# Cer 18:0;O3/22:0;O

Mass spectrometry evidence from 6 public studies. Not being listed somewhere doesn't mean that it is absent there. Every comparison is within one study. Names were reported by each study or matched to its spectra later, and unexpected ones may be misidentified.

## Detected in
* aerial parts (Arabidopsis thaliana)	1 study
* skeletal muscle (Danio rerio)	1 study
* bone (Homo sapiens)	1 study
* RCC4 cells (Homo sapiens)	1 study
* feces (Mus musculus)	1 study
* ear skin (Mus musculus)	1 study
* aerial parts (Oryza sativa)	1 study
* aerial parts (Solanum melongena)	1 study

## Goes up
* pansteatitis vs healthy, in males — adipose tissue of wild-caught male Mozambique tilapia from Loskop Dam — 61x (n=9)
* Spade vs wild type at 8 weeks — ear skin of mice at 8 weeks of age — 1.8x (n=4)
* Spade vs wild type at 10 weeks — ear skin of mice at 10 weeks of age — 2.1x (n=3)